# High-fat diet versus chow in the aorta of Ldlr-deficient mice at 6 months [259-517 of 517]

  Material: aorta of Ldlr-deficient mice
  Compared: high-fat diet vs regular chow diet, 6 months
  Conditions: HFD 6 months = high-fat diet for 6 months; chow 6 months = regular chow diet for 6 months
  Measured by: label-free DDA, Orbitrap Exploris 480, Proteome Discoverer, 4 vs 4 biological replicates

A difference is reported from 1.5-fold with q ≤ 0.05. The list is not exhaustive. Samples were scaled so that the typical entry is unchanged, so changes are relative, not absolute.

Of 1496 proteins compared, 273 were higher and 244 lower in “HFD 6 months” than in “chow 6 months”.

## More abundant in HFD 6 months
Symbol	Fold	q
Lman1	2.6x	0.001
Ighg2c	2.5x	0.0002
C4b	2.5x	7e-05
Angptl2	2.5x	0.003
Mrc2	2.5x	0.03
Iqgap1	2.5x	4e-05
Hsd17b4	2.5x	0.0001
Itih2	2.5x	0.001
Ugdh	2.5x	0.001
Sparc	2.5x	0.0009
Mlec	2.4x	0.002
Vat1	2.4x	3e-06
Snx12	2.4x	0.04
Mvp	2.4x	0.0004
Samhd1	2.4x	0.004
Acan	2.4x	0.002
Arhgdib	2.4x	0.01
Usp9x	2.4x	0.01
Cp	2.4x	4e-05
Rps17	2.3x	0.02
Tpm4	2.3x	0.0002
C5	2.3x	0.002
Crat	2.3x	0.007
Rpl19	2.3x	0.03
Gna13	2.3x	0.003
Spcs2	2.3x	0.05
Gars1	2.3x	0.02
Myh9	2.3x	5e-05
Ssr4	2.2x	0.0002
Tmed9	2.2x	0.0002
Rplp0	2.2x	0.009
Scarb2	2.2x	0.0005
Rpl35	2.2x	0.02
Hsd17b11	2.2x	5e-05
Stt3a	2.2x	0.006
Steap3	2.1x	0.007
Itih4	2.1x	0.002
Apoa4	2.1x	7e-05
Mapk1	2.1x	0.001
Gda	2.1x	0.002
S100a4	2x	3e-05
Serpinf1	2x	0.005
Hrg	2x	0.0008
Ergic1	2x	0.004
Rpl3	2x	0.01
Myof	2x	0.0002
Copg1	2x	0.01
Ckap4	2x	0.0001
Psmd13	2x	0.03
Azgp1	2x	0.02
Pgd	2x	0.0004
Orm2	2x	0.006
Anpep	1.9x	4e-05
Rps26	1.9x	0.01
Cpt2	1.9x	0.005
Akr7a2	1.9x	0.03
Slc25a20	1.9x	0.01
Lrg1	1.9x	0.05
Cycs	1.9x	0.008
Hyou1	1.9x	0.002
Pon1	1.9x	0.009
Hdlbp	1.9x	0.0007
Ganab	1.9x	0.0001
Rps7	1.9x	0.005
Paics	1.9x	0.02
Cfb	1.9x	0.006
Sncg	1.9x	0.008
Rrbp1	1.9x	0.0007
Rer1	1.9x	0.01
Cd109	1.9x	0.002
Asah1	1.9x	0.002
Snx3	1.8x	0.009
Rps18	1.8x	9e-05
Flnb	1.8x	0.002
Etfdh	1.8x	0.01
Rcn3	1.8x	0.006
Tars1	1.8x	0.01
Txndc5	1.8x	0.0004
Pdia4	1.8x	0.0001
Pdia6	1.8x	0.0003
Copa	1.8x	0.0004
C3	1.8x	0.0009
Cox7a1	1.7x	0.01
Apoc1	1.7x	0.0005
Rps25	1.7x	0.002
Vtn	1.7x	0.006
Rps20	1.7x	0.01
Pls3	1.7x	0.0002
Rab18	1.7x	0.02
Kpnb1	1.7x	0.03
Rpl6	1.7x	0.0005
Dad1	1.7x	0.03
Rnh1	1.7x	0.03
Ighv1-26	1.7x	0.04
Hpx	1.7x	0.002
Rps28	1.7x	0.05
Nucb1	1.7x	0.009
Rpn1	1.7x	0.002
Clic1	1.7x	0.002
Rps8	1.7x	0.0001
Calr	1.7x	0.009
Rpl8	1.7x	0.02
Aprt	1.7x	0.005
Fgb	1.7x	0.009
Sec61a1	1.7x	0.02
Plin1	1.6x	0.04
Rpl15	1.6x	0.002
Rpl27	1.6x	0.0005
Snd1	1.6x	0.002
Rpl35a	1.6x	0.03
Rpl14	1.6x	0.009
Rpl34	1.6x	0.003
Rpsa	1.6x	0.002
Anxa4	1.6x	0.0003
Psmd3	1.6x	0.03
Mrc1	1.6x	0.05
Nans	1.6x	0.04
Vwa5a	1.6x	0.001
Aebp1	1.6x	0.0002
Rps9	1.6x	0.0006
Anxa1	1.6x	0.003
Igha	1.6x	0.007
Trim28	1.6x	0.04
Hadhb	1.6x	0.004
Rps13	1.6x	0.009
Pabpc1	1.6x	0.001
Fgg	1.6x	0.02
Pdia3	1.5x	0.0005
Rpl24	1.5x	0.001
P4hb	1.5x	0.0002
C7	1.5x	0.05
Sh3bgrl3	1.5x	0.02
Rps16	1.5x	0.0003
Rpl21	1.5x	0.005
Rps4x	1.5x	0.002
Prkcsh	1.5x	0.01
Uggt1	1.5x	0.01
Ctsa	1.5x	0.02

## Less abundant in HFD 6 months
Gene	Fold	q
Gatd3	2x	0.005
Unc45a	2x	0.003
Thsd4	2x	0.0009
Sptb	2x	0.03
Cbr2	2x	9e-06
Itga3	2x	0.003
Cav1	2x	0.003
Ppp1cb	2x	2e-05
Itgb3	1.9x	0.001
Impa1	1.9x	0.0001
Fmo2	1.9x	8e-05
Akr1b10	1.9x	0.02
Svil	1.9x	0.03
Itgb1	1.9x	6e-05
Ptpa	1.9x	0.01
Crip2	1.9x	0.001
Mb	1.9x	0.0005
Pcca	1.9x	0.002
Ltbp1	1.9x	0.002
Endod1	1.9x	0.0002
Col1a1	1.9x	0.007
Vcl	1.9x	8e-06
Rbbp9	1.9x	0.002
Snap23	1.9x	0.01
Col6a6	1.9x	0.0009
Kank2	1.9x	0.01
Col1a2	1.9x	0.007
Pi16	1.9x	0.006
Fabp1	1.9x	0.05
Hint1	1.9x	0.006
Adh1	1.8x	0.003
Cyfip1	1.8x	0.0003
Abhd14b	1.8x	0.0005
Eml2	1.8x	0.001
Hba-a1	1.8x	0.002
Ehd2	1.8x	4e-05
Glo1	1.8x	0.0009
Septin6	1.8x	0.001
Maob	1.8x	0.05
Fermt2	1.8x	5e-05
Cnn2	1.8x	0.0002
Bcam	1.8x	0.0002
Myl6	1.8x	1e-05
Ak3	1.8x	0.002
Pdlim1	1.8x	6e-05
Coro1c	1.8x	0.002
Rbp1	1.8x	0.0009
Entpd1	1.8x	0.001
Tppp3	1.8x	0.001
Col5a2	1.8x	0.008
Lama4	1.8x	0.002
Cds2	1.7x	0.04
Macrod1	1.7x	0.02
Ehd1	1.7x	0.0004
Ltbp4	1.7x	0.0001
Cacna2d1	1.7x	0.0006
Itgav	1.7x	0.002
Got2	1.7x	0.0001
Hspa1a	1.7x	0.0001
Qdpr	1.7x	0.04
Gstt3	1.7x	0.007
Atp5f1e	1.7x	0.004
Des	1.7x	0.002
Anxa11	1.7x	0.001
Stip1	1.7x	0.002
Palld	1.7x	0.001
Dynll2	1.7x	0.04
Hmgb1	1.7x	0.02
Msra	1.7x	0.007
Spta1	1.7x	0.04
Pdlim4	1.7x	0.002
Fmo3	1.7x	0.006
Rras	1.7x	0.01
Aldh1a1	1.7x	0.01
Ckb	1.7x	0.0003
Hspb1	1.7x	0.0003
Suclg2	1.7x	0.02
Blvrb	1.7x	0.03
Spr	1.7x	0.009
Rsu1	1.7x	9e-05
Gstp1	1.6x	0.0001
Hbb-bs	1.6x	0.004
Bcap31	1.6x	0.01
Aldh4a1	1.6x	0.02
Pygm	1.6x	0.009
Isoc2a	1.6x	0.03
Vwf	1.6x	0.04
Eln	1.6x	0.003
Tgfb1i1	1.6x	0.01
Selenbp1	1.6x	0.003
Gpi	1.6x	0.002
Cuta	1.6x	0.03
Prdx2	1.6x	0.006
Ces2g	1.6x	0.009
Mdh1	1.6x	0.0002
Cryab	1.6x	0.005
Camk2g	1.6x	0.004
Mfap4	1.6x	0.03
Ndufs2	1.6x	0.04
Pgam2	1.6x	0.004
Flnc	1.6x	0.0009
Acat1	1.6x	0.003
Wdr1	1.6x	0.0003
Vcan	1.6x	0.006
Cavin1	1.6x	0.0003
Serpina3k	1.5x	0.0002
Entpd2	1.5x	0.01
Utrn	1.5x	0.006
Ahcy	1.5x	0.0007
Uchl1	1.5x	0.02
Ak1	1.5x	0.0009
Atp2a2	1.5x	0.003
Fblim1	1.5x	0.006
Ppp2r2a	1.5x	0.02
Ogn	1.5x	0.006
Atp5mg	1.5x	0.007
Myl9	1.5x	0.02
Grhpr	1.5x	0.007
Dcn	1.5x	0.003
Idh2	1.5x	0.0004
Pfkp	1.5x	0.003